== ACCT1 (Acetyl-CoA acetyltransferase 1) in Arabidopsis thaliana [Q9FIK7] ==

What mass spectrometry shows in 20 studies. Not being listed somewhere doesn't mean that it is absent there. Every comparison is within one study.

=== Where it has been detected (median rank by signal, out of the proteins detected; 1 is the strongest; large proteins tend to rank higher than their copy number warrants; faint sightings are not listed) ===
seed: no. 740 of 4400 (2 studies, 710 to 760)
root: no. 1000 of 5700 (6 studies, 460 to 2700)
dry seed: no. 1400 of 2800 (1 study)
shoot: no. 2500 of 6000 (3 studies, 1200 to 3900)
seedling: no. 2600 of 5100 (8 studies, middle half 1900 to 3000)

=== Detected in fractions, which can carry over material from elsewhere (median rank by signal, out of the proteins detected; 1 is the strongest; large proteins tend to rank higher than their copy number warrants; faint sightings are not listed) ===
hypocotyl, cytosol: no. 800 of 2900 (1 study)
seed, monosomes: no. 1300 of 6300 (1 study)
seed, polysomes: no. 1300 of 5300 (1 study)

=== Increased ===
Cvi-0 vs Col-0, imbibed seeds, monosomal fraction — seeds of Arabidopsis thaliana accession Cvi-0 vs seeds of Arabidopsis thaliana accession Col-0 — 3× (n=3)
Cvi-0 vs Col-0, imbibed seeds, polysomal fraction — seeds of Arabidopsis thaliana accession Cvi-0 vs seeds of Arabidopsis thaliana accession Col-0 — 3.6× (n=3)
carbon starvation vs control with carbon, in atg5 knockout — Arabidopsis thaliana plants — 2.1× (n=4)
carbon starvation vs control with carbon, in atg7 knockout — Arabidopsis thaliana plants — 2.1× (n=4)
carbon starvation vs control with carbon, in atg8 nine-gene mutant — Arabidopsis thaliana plants — 2.1× (n=4)

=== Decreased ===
72 h white light vs 0 h (etiolated) — whole seedlings of Arabidopsis thaliana Col-0 grown 3 days in the dark — 2.4× (n=3)